# 5574420, Succinyl-CoA:3-ketoacid-coenzyme A transferase, Aedes aegypti

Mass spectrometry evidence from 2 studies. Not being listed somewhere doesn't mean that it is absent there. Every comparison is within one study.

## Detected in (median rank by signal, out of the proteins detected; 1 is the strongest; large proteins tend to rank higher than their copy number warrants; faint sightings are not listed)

• testis (Aedes aegypti with Wolbachia pipientis) | #310 of 2400 (1 study)
• larva | #300 of 860 (1 study)
• adult female | #300 of 450 (1 study)

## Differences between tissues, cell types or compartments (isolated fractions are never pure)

• Aedes aegypti; early embryo vs testis: 22x lower (n=3)